Sus scrofa PTTG1IP – PTTG1 interacting protein

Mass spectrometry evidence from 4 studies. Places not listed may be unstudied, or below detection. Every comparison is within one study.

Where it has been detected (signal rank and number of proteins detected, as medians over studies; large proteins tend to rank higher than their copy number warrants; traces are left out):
- pancreas; rank 2300 of 6500 (2 studies, 1800 to 2700)
- pancreatic ductal organoids; rank 4500 of 8300 (1 study)

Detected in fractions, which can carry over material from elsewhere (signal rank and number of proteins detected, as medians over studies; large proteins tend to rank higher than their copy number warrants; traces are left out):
- gastric parietal cells, tubulovesicles; rank 710 of 2400 (1 study)